Equus caballus RPIA (ribose 5-phosphate isomerase A) [ENSECAP00000009745]

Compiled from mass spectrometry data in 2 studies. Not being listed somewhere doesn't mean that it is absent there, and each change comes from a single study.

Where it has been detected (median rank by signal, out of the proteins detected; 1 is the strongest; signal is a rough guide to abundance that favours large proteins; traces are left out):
left ventricle	no. 1400 of 3600 (2 studies, 980 to 1900)
left atrium	no. 1700 of 3800 (2 studies, 1400 to 2100)
right atrium	no. 1800 of 3900 (2 studies, 1200 to 2300)
right ventricle	no. 2100 of 4600 (1 study)